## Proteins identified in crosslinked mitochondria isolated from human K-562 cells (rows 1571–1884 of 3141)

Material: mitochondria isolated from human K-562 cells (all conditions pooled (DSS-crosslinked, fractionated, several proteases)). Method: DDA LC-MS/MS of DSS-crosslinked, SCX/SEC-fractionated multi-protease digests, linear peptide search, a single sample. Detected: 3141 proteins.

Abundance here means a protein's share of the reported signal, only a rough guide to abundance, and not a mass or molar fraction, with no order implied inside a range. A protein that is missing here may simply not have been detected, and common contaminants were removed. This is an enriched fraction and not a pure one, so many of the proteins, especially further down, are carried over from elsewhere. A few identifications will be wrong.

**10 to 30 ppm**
gene name	protein name	usual location
AASS	Alpha-aminoadipic semialdehyde synthase, mitochondrial	mitochondrion
ABCE1	ATP-binding cassette sub-family E member 1	cytoplasm and mitochondrion
ABHD17B	Alpha/beta hydrolase domain-containing protein 17B	cell membrane and recycling endosome membrane
ABI1	Abl interactor 1	cytoplasm and nucleus
ACACA	Acetyl-CoA carboxylase 1	cytoplasm and cytosol
ACE	Angiotensin-converting enzyme	cell membrane and cytoplasm
ACSS1	Acetyl-coenzyme A synthetase 2-like, mitochondrial	mitochondrion
ADAMTSL4	ADAMTS-like protein 4	secreted and extracellular space
ADCK1	AarF domain-containing protein kinase 1	mitochondrion
ADCK5	Uncharacterized aarF domain-containing protein kinase 5	membrane
ADD1	Alpha-adducin	cytoplasm and cytoskeleton
ADPRS	ADP-ribosylhydrolase ARH3	nucleus and cytoplasm
AHSA1	Activator of 90 kDa heat shock protein ATPase homolog 1	cytoplasm and cytosol
AKR1C1/AKR1C2/AKR1C3	Aldo-keto reductase family 1 member C1	cytoplasm and cytosol
ALDOC	Fructose-bisphosphate aldolase C	
ANKLE2	Ankyrin repeat and LEM domain-containing protein 2	endoplasmic reticulum
AP2A2	AP-2 complex subunit alpha-2	cell membrane and membrane
APRT	Adenine phosphoribosyltransferase	cytoplasm
ARHGEF39	Rho guanine nucleotide exchange factor 39	cell membrane
ARL15	ADP-ribosylation factor-like protein 15	
ARPC1B	Actin-related protein 2/3 complex subunit 1B	cytoplasm and cytoskeleton
ATP11A	Phospholipid-transporting ATPase IH	cell membrane and early endosome
ATP13A2	Polyamine-transporting ATPase 13A2	lysosome and late endosome membrane
ATP5MJ	ATP synthase F(0) complex subunit j, mitochondrial	mitochondrion
ATP6AP2	Renin receptor	endoplasmic reticulum and lysosome
ATP6V1H	V-type proton ATPase subunit H	cytoplasmic vesicle and clathrin-coated vesicle membrane
ATPAF1	ATP synthase mitochondrial F1 complex assembly factor 1	mitochondrion
B4GALT1	Beta-1,4-galactosyltransferase 1	Golgi and cell membrane
B4GAT1	Beta-1,4-glucuronyltransferase 1	Golgi
BORCS5	BLOC-1-related complex subunit 5	lysosome
BORCS7	BLOC-1-related complex subunit 7	lysosome
BTF3	Transcription factor BTF3	cytoplasm and nucleus
C15orf61	Uncharacterized protein C15orf61	secreted
C1GALT1	Glycoprotein-N-acetylgalactosamine 3-beta-galactosyltransferase 1	membrane
CANT1	Soluble calcium-activated nucleotidase 1	endoplasmic reticulum and Golgi
CBR1	Carbonyl reductase [NADPH] 1	cytoplasm
CCNY	Cyclin-Y	cell membrane and nucleus
CCZ1/CCZ1B	Vacuolar fusion protein CCZ1 homolog	lysosome
CD276	CD276 antigen	membrane
CD2AP	CD2-associated protein	cytoplasm and cytoskeleton
CD47	Leukocyte surface antigen CD47	cell membrane
CD59	CD59 glycoprotein	cell membrane and secreted
CD81	CD81 antigen	cell membrane and basolateral cell membrane
CD99	CD99 antigen	membrane
CEP250	Centrosome-associated protein CEP250	cytoplasm and perinuclear region
CISD1	CDGSH iron-sulfur domain-containing protein 1	mitochondrion
CISD2	CDGSH iron-sulfur domain-containing protein 2	endoplasmic reticulum and mitochondrion
CLTA	Clathrin light chain A	cytoplasmic vesicle membrane and membrane
CLYBL	Citramalyl-CoA lyase, mitochondrial	mitochondrion
CNNM3	Metal transporter CNNM3	cell membrane
CNPY4	Protein canopy homolog 4	secreted
COA6	Cytochrome c oxidase assembly factor 6 homolog	mitochondrion
COLEC11	Collectin-11	secreted
COPG1	Coatomer subunit gamma-1	cytoplasm and Golgi
COX18	Cytochrome c oxidase assembly protein COX18, mitochondrial	mitochondrion
COX19	Cytochrome c oxidase assembly protein COX19	cytoplasm and cytosol
CPT1A	Carnitine O-palmitoyltransferase 1, liver isoform	mitochondrion
CST3	Cystatin-C	secreted
CTNND1	Catenin delta-1	cell junction and adherens junction
CTPS1	CTP synthase 1	cytoplasm and cytosol
CTSS	Cathepsin S	lysosome and secreted
CYP20A1	Cytochrome P450 20A1	membrane
DARS1	Aspartate--tRNA ligase, cytoplasmic	cytoplasm and cytosol
DBN1	Drebrin	cytoplasm and cell projection
DCAKD	Dephospho-CoA kinase domain-containing protein	
DDB1	DNA damage-binding protein 1	cytoplasm and nucleus
DDX1	ATP-dependent RNA helicase DDX1	nucleus and cytoplasm
DDX39A	ATP-dependent RNA helicase DDX39A	nucleus and cytoplasm
DGCR2	Integral membrane protein DGCR2/IDD	membrane
DHDDS	Dehydrodolichyl diphosphate synthase complex subunit DHDDS	endoplasmic reticulum
DHRS13	Dehydrogenase/reductase SDR family member 13	secreted
DNAJA2	DnaJ homolog subfamily A member 2	membrane
DNAJB12	DnaJ homolog subfamily B member 12	endoplasmic reticulum and nucleus
DOCK11	Dedicator of cytokinesis protein 11	
DPY19L1	Protein C-mannosyl-transferase DPY19L1	endoplasmic reticulum
DPY19L3	Protein C-mannosyl-transferase DPY19L3	endoplasmic reticulum
ECE1	Endothelin-converting enzyme 1	cell membrane
EDEM3	ER degradation-enhancing alpha-mannosidase-like protein 3	endoplasmic reticulum
EGFL7	Epidermal growth factor-like protein 7	secreted and extracellular space
EHBP1L1	EH domain-binding protein 1-like protein 1	endosome
EIF4B	Eukaryotic translation initiation factor 4B	
ELMOD2	ELMO domain-containing protein 2	
EMC10	ER membrane protein complex subunit 10	endoplasmic reticulum and secreted
EPB41L5	Band 4.1-like protein 5	cytoplasm and cell junction
EPRS1	Bifunctional glutamate/proline--tRNA ligase	cytoplasm and cytosol
ERGIC2	Endoplasmic reticulum-Golgi intermediate compartment protein 2	endoplasmic reticulum and Golgi
ERGIC3	Endoplasmic reticulum-Golgi intermediate compartment protein 3	endoplasmic reticulum and Golgi
ETF1	Eukaryotic peptide chain release factor subunit 1	cytoplasm
EXOC1	Exocyst complex component 1	midbody and midbody ring
EXOC2	Exocyst complex component 2	midbody and midbody ring
EXOC5	Exocyst complex component 5	cytoplasm and midbody
EXOC6	Exocyst complex component 6	cytoplasm and perinuclear region
EXOC7	Exocyst complex component 7	cytoplasm and cytosol
EXOC8	Exocyst complex component 8	cytoplasm and perinuclear region
EXOG	Nuclease EXOG, mitochondrial	mitochondrion
FADS3	Fatty acid desaturase 3	endoplasmic reticulum
FAM178B	Protein FAM178B	
FAM8A1	Protein FAM8A1	membrane
FASTKD1	FAST kinase domain-containing protein 1, mitochondrial	mitochondrion
FBXL4	F-box/LRR-repeat protein 4	cytoplasm and nucleus
FDX1	Adrenodoxin, mitochondrial	mitochondrion
FKBP9	Peptidyl-prolyl cis-trans isomerase FKBP9	endoplasmic reticulum
FLNC	Filamin-C	cytoplasm and membrane
FLVCR1	Choline/ethanolamine transporter FLVCR1	cell membrane and mitochondrion
FOXRED2	FAD-dependent oxidoreductase domain-containing protein 2	endoplasmic reticulum
FTH1	Ferritin heavy chain	cytoplasm and lysosome
FUCA1	Tissue alpha-L-fucosidase	lysosome
FUT11	GDP-fucose protein O-fucosyltransferase 4	endoplasmic reticulum
FXN	Frataxin, mitochondrial	mitochondrion and cytoplasm
G3BP2	Ras GTPase-activating protein-binding protein 2	cytoplasm and stress granule
G6PD	Glucose-6-phosphate 1-dehydrogenase	cytoplasm and cytosol
GALC	Galactocerebrosidase	lysosome
GALNT1	Polypeptide N-acetylgalactosaminyltransferase 1	Golgi and secreted
GALNT6	Polypeptide N-acetylgalactosaminyltransferase 6	Golgi
GDPD1	Lysophospholipase D GDPD1	cytoplasm and membrane
GET3	ATPase GET3	cytoplasm and endoplasmic reticulum
GK/GK3	Glycerol kinase	mitochondrion and nucleus
GLOD4	Glyoxalase domain-containing protein 4	mitochondrion
GNPTG	N-acetylglucosamine-1-phosphotransferase subunit gamma	secreted and Golgi
GOLGA2	Golgin subfamily A member 2	Golgi and endoplasmic reticulum
GOSR1	Golgi SNAP receptor complex member 1	Golgi
GPAT4	Glycerol-3-phosphate acyltransferase 4	endoplasmic reticulum
GPT2	Alanine aminotransferase 2	
GYPA	Glycophorin-A	cell membrane
H1-3	Histone H1.3	nucleus and chromosome
H2BC21/H2BC3/H2BC17/…	Histone H2B type 2-E	nucleus and chromosome
HACD3	Very-long-chain (3R)-3-hydroxyacyl-CoA dehydratase 3	endoplasmic reticulum
HERC2	E3 ubiquitin-protein ligase HERC2	cytoplasm and cytoskeleton
HERPUD2	Homocysteine-responsive endoplasmic reticulum-resident ubiquitin-like domain member 2 protein	membrane
HMGB2	High mobility group protein B2	nucleus and chromosome
HNRNPDL	Heterogeneous nuclear ribonucleoprotein D-like	nucleus and cytoplasm
HNRNPH1	Heterogeneous nuclear ribonucleoprotein H	nucleus and nucleoplasm
HNRNPR	Heterogeneous nuclear ribonucleoprotein R	nucleus and microsome
HNRNPUL1	Heterogeneous nuclear ribonucleoprotein U-like protein 1	nucleus
HRC	Sarcoplasmic reticulum histidine-rich calcium-binding protein	sarcoplasmic reticulum lumen
HSCB	Iron-sulfur cluster co-chaperone protein HscB	cytoplasm and mitochondrion
HSD17B11	Estradiol 17-beta-dehydrogenase 11	endoplasmic reticulum and lipid droplet
HSPA14	Heat shock 70 kDa protein 14	cytoplasm and cytosol
HSPH1	Heat shock protein 105 kDa	cytoplasm
ICMT	Protein-S-isoprenylcysteine O-methyltransferase	endoplasmic reticulum
IFT80/TRIM59	Intraflagellar transport protein 80 homolog	cytoplasm and cytoskeleton
IGF1R	Insulin-like growth factor 1 receptor	cell membrane
ITFG1	T-cell immunomodulatory protein	secreted and membrane
ITGB5	Integrin beta-5	cell membrane
ITPR1	Inositol 1,4,5-trisphosphate-gated calcium channel ITPR1	endoplasmic reticulum and cytoplasmic vesicle
JMJD8	JmjC domain-containing protein 8	endoplasmic reticulum and cytoplasm
KHSRP	Far upstream element-binding protein 2	nucleus and cytoplasm
KIF14	Kinesin-like protein KIF14	nucleus and cytoplasm
KPNA2	Importin subunit alpha-1	cytoplasm and nucleus
KPNB1	Importin subunit beta-1	cytoplasm and nucleus
LDHD	Probable D-lactate dehydrogenase, mitochondrial	mitochondrion
LETMD1	LETM1 domain-containing protein 1	mitochondrion and nucleus
LGALS1	Galectin-1	secreted and extracellular space
LIPT2	Octanoyl-[acyl-carrier-protein]:protein N-octanoyltransferase LIPT2, mitochondrial	mitochondrion
LMNA	Prelamin-A/C	nucleus and nucleoplasm
LPCAT1	Lysophosphatidylcholine acyltransferase 1	endoplasmic reticulum and Golgi
LPCAT2	Lysophosphatidylcholine acyltransferase 2	endoplasmic reticulum and Golgi
LRRC8E	Volume-regulated anion channel subunit LRRC8E	cell membrane and endoplasmic reticulum
LYRM2	LYR motif-containing protein 2	mitochondrion
MAN2A1	Alpha-mannosidase 2	Golgi
MARCHF5	E3 ubiquitin-protein ligase MARCHF5	mitochondrion and endoplasmic reticulum
MBLAC2	Acyl-coenzyme A thioesterase MBLAC2	endoplasmic reticulum and cell membrane
MCM7	DNA replication licensing factor MCM7	nucleus and chromosome
MEST	Mesoderm-specific transcript homolog protein	endoplasmic reticulum
MFGE8	Lactadherin	membrane and secreted
MGST2	Microsomal glutathione S-transferase 2	endoplasmic reticulum and microsome membrane
MIEF1	Mitochondrial dynamics protein MIEF1	mitochondrion
MIGA2	Mitoguardin 2	mitochondrion
MINK1	Misshapen-like kinase 1	cytoplasm and postsynaptic density
MPZL1	Myelin protein zero-like protein 1	membrane
MRPS24	Small ribosomal subunit protein uS3m	mitochondrion
MRPS33	Small ribosomal subunit protein mS33	mitochondrion
MSH3	DNA mismatch repair protein Msh3	
MTFP1	Mitochondrial fission process protein 1	mitochondrion
MTG1	Mitochondrial ribosome-associated GTPase 1	mitochondrion
MTG2	Mitochondrial ribosome-associated GTPase 2	mitochondrion
MTX3	Metaxin-3	mitochondrion
MYO6	Unconventional myosin-VI	Golgi and nucleus
NAP1L1	Nucleosome assembly protein 1-like 1	nucleus and melanosome
NARS1	Asparagine--tRNA ligase, cytoplasmic	cytoplasm
NIPSNAP1	Protein NipSnap homolog 1	mitochondrion
NIT2	Omega-amidase NIT2	cytoplasm
NMU	Neuromedin-U	secreted
NOSTRIN	Nostrin	cell membrane and cytoplasmic vesicle
NPM1	Nucleophosmin	nucleus and nucleolus
NPTN	Neuroplastin	cell membrane and postsynaptic density
NTPCR	Cancer-related nucleoside-triphosphatase	
NUP214	Nuclear pore complex protein Nup214	nucleus and nuclear pore complex
OGFOD3	2-oxoglutarate and iron-dependent oxygenase domain-containing protein 3	membrane
OSBPL3	Oxysterol-binding protein-related protein 3	endoplasmic reticulum and cytoplasm
OSBPL8	Oxysterol-binding protein-related protein 8	endoplasmic reticulum and nucleus
OSGEPL1	tRNA N6-adenosine threonylcarbamoyltransferase, mitochondrial	mitochondrion
OVCA2	Esterase OVCA2	
OXNAD1	Oxidoreductase NAD-binding domain-containing protein 1	
P3H3	Prolyl 3-hydroxylase 3	endoplasmic reticulum
PARP1	Poly [ADP-ribose] polymerase 1	chromosome and nucleus
PDCD10	Programmed cell death protein 10	cytoplasm and Golgi
PEX11B	Peroxisomal membrane protein 11B	peroxisome
PIP5K1A	Phosphatidylinositol 4-phosphate 5-kinase type-1 alpha	cell membrane and cytoplasm
PLEC	Plectin	cytoplasm and cytoskeleton
PLGRKT	Plasminogen receptor (KT)	cell membrane
PLXNA3	Plexin-A3	cell membrane
PNPLA6	Patatin-like phospholipase domain-containing protein 6	endoplasmic reticulum
PNPLA8	Calcium-independent phospholipase A2-gamma	endoplasmic reticulum and mitochondrion
POGLUT2	Protein O-glucosyltransferase 2	endoplasmic reticulum
POMK	Protein O-mannose kinase	endoplasmic reticulum
PPP1CB	Serine/threonine-protein phosphatase PP1-beta catalytic subunit	cytoplasm and nucleus
PPP1R18	Phostensin	cytoplasm and cytoskeleton
PPP2CA/PPP2CB	Serine/threonine-protein phosphatase 2A catalytic subunit alpha isoform	cytoplasm and nucleus
PRDX6	Peroxiredoxin-6	cytoplasm and lysosome
PRKCB	Protein kinase C beta type	cytoplasm and nucleus
PROS1	Vitamin K-dependent protein S	secreted
PSMC6	26S proteasome regulatory subunit 10B	cytoplasm and nucleus
PSMD7	26S proteasome non-ATPase regulatory subunit 7	
PTBP1	Polypyrimidine tract-binding protein 1	nucleus
PTCD2	Pentatricopeptide repeat-containing protein 2, mitochondrial	mitochondrion
PTPMT1	Phosphatidylglycerophosphatase and protein-tyrosine phosphatase 1	mitochondrion
PTPN23	Tyrosine-protein phosphatase non-receptor type 23	nucleus and cytoplasm
PURA	Transcriptional activator protein Pur-alpha	nucleus
RAB4B	Ras-related protein Rab-4B	cell membrane and early endosome membrane
RAB8A	Ras-related protein Rab-8A	cell membrane and Golgi
RAB9A	Ras-related protein Rab-9A	cell membrane and endoplasmic reticulum
RABAC1	Prenylated Rab acceptor protein 1	cell membrane and cytoplasm
RAP2C	Ras-related protein Rap-2c	cytoplasm and recycling endosome membrane
RBFA	Putative ribosome-binding factor A, mitochondrial	mitochondrion
REPS1	RalBP1-associated Eps domain-containing protein 1	membrane and clathrin-coated pit
RETSAT	All-trans-retinol 13,14-reductase	endoplasmic reticulum
RNASEH1	Ribonuclease H1	cytoplasm
RPA1	Replication protein A 70 kDa DNA-binding subunit	nucleus and pml body
RPIA	Ribose-5-phosphate isomerase	
RPL23	Large ribosomal subunit protein uL14	cytoplasm
RPS11	Small ribosomal subunit protein uS17	cytoplasm and nucleus
RPS15	Small ribosomal subunit protein uS19	cytoplasm
RPS25	Small ribosomal subunit protein eS25	cytoplasm
RPS26/RPS26P11	Small ribosomal subunit protein eS26	cytoplasm and cytosol
RPS27	Small ribosomal subunit protein eS27	cytoplasm and nucleus
RRBP1	Ribosome-binding protein 1	endoplasmic reticulum
RSAD1	Radical S-adenosyl methionine domain-containing protein 1, mitochondrial	mitochondrion
RTN4	Reticulon-4	endoplasmic reticulum and cell membrane
RUVBL1	RuvB-like 1	nucleus and nucleoplasm
RUVBL2	RuvB-like 2	nucleus and nucleoplasm
SARS1	Serine--tRNA ligase, cytoplasmic	cytoplasm and nucleus
SCARB1	Scavenger receptor class B member 1	cell membrane and membrane
SEC23B	Protein transport protein Sec23B	cytoplasmic vesicle and copii-coated vesicle membrane
SEC31A	Protein transport protein Sec31A	cytoplasm and cytoplasmic vesicle
SEC61G	Protein transport protein Sec61 subunit gamma	endoplasmic reticulum
SET	Protein SET	cytoplasm and cytosol
SGPL1	Sphingosine-1-phosphate lyase 1	endoplasmic reticulum
SHC1	SHC-transforming protein 1	cytoplasm and cell junction
SIL1	Nucleotide exchange factor SIL1	endoplasmic reticulum
SLC12A7	Solute carrier family 12 member 7	cell membrane
SLC12A9	Solute carrier family 12 member 9	cell membrane and lysosome
SLC25A15	Mitochondrial ornithine transporter 1	mitochondrion
SLC25A28	Mitoferrin-2	mitochondrion
SLC25A32	Solute carrier family 25 member 32	mitochondrion
SLC38A2	Sodium-coupled neutral amino acid symporter 2	cell membrane
SLC4A2	Anion exchange protein 2	apical cell membrane and basolateral cell membrane
SLC9A1	Sodium/hydrogen exchanger 1	cell membrane and basolateral cell membrane
SMIM1	Small integral membrane protein 1	cell membrane
SNX27	Sorting nexin-27	early endosome membrane and cytoplasm
SNX3	Sorting nexin-3	early endosome and cytoplasmic vesicle
SOD2	Superoxide dismutase [Mn], mitochondrial	mitochondrion
SORT1	Sortilin	Golgi and endosome membrane
SPPL2A	Signal peptide peptidase-like 2A	late endosome membrane and lysosome
SPRYD4	SPRY domain-containing protein 4	
SRSF10	Serine/arginine-rich splicing factor 10	nucleus and cytoplasm
SRSF7	Serine/arginine-rich splicing factor 7	nucleus and cytoplasm
STARD7	StAR-related lipid transfer protein 7, mitochondrial	mitochondrion
STK26	Serine/threonine-protein kinase 26	cytoplasm and Golgi
STUB1	E3 ubiquitin-protein ligase CHIP	cytoplasm and nucleus
STXBP1	Syntaxin-binding protein 1	cytoplasm and cytosol
STXBP3	Syntaxin-binding protein 3	cytoplasm and cytosol
SUB1	Activated RNA polymerase II transcriptional coactivator p15	nucleus
TAOK2	Serine/threonine-protein kinase TAO2	cytoplasmic vesicle membrane and cytoplasm
TAPBP	Tapasin	endoplasmic reticulum
THEM4	Acyl-coenzyme A thioesterase THEM4	cell membrane and cell projection
TIMP1	Metalloproteinase inhibitor 1	secreted
TJP1	Tight junction protein 1	cell membrane and cell junction
TM7SF3	Transmembrane 7 superfamily member 3	cell membrane
TMCO1	Calcium load-activated calcium channel	endoplasmic reticulum and Golgi
TMED1	Transmembrane emp24 domain-containing protein 1	cell membrane and endoplasmic reticulum
TMEM126B	Complex I assembly factor TMEM126B, mitochondrial	mitochondrion
TMEM129	E3 ubiquitin-protein ligase TM129	endoplasmic reticulum
TMEM160	Transmembrane protein 160	mitochondrion
TMEM223	Transmembrane protein 223	mitochondrion
TMEM33	Transmembrane protein 33	endoplasmic reticulum and melanosome
TMEM68	DGAT1/2-independent enzyme synthesizing storage lipids	endoplasmic reticulum
TMLHE	Trimethyllysine dioxygenase, mitochondrial	mitochondrion
TMOD3	Tropomodulin-3	cytoplasm and cytoskeleton
TMPPE	Transmembrane protein with metallophosphoesterase domain	membrane
TMUB2	Transmembrane and ubiquitin-like domain-containing protein 2	membrane
TOR1B	Torsin-1B	endoplasmic reticulum and nucleus
TRMT11	tRNA (guanine(10)-N(2))-methyltransferase TRMT11	cytoplasm
TRMT112	Multifunctional methyltransferase subunit TRM112-like protein	nucleus and nucleoplasm
TRMT2B	tRNA (uracil-5-)-methyltransferase homolog B	mitochondrion
TRMT5	tRNA (guanine(37)-N(1))-methyltransferase	mitochondrion and nucleus
TSKU	Tsukushi	secreted
TUBB8	Tubulin beta-8 chain	cytoplasm and cytoskeleton
TXNL1	Thioredoxin-like protein 1	cytoplasm and nucleus
UPF1	Regulator of nonsense transcripts 1	cytoplasm and p-body
USP10	Ubiquitin carboxyl-terminal hydrolase 10	cytoplasm and nucleus
USP33	Ubiquitin carboxyl-terminal hydrolase 33	cytoplasm and perinuclear region
USP6NL	USP6 N-terminal-like protein	Golgi and cytoplasmic vesicle
UXS1	UDP-glucuronic acid decarboxylase 1	Golgi
VAMP3/VAMP2/VAMP1	Vesicle-associated membrane protein 3	early endosome membrane and recycling endosome membrane
VPS29	Vacuolar protein sorting-associated protein 29	cytoplasm and membrane
VTI1A	Vesicle transport through interaction with t-SNAREs homolog 1A	cytoplasmic vesicle and Golgi
WARS2	Tryptophan--tRNA ligase, mitochondrial	mitochondrion
WWOX	WW domain-containing oxidoreductase	cytoplasm and nucleus
XXYLT1	Xyloside xylosyltransferase 1	endoplasmic reticulum
YIF1B	Protein YIF1B	endoplasmic reticulum and Golgi
YIPF4	Protein YIPF4	Golgi
ZNRF2	E3 ubiquitin-protein ligase ZNRF2	endosome membrane and lysosome
ZYX	Zyxin	cytoplasm and cytoskeleton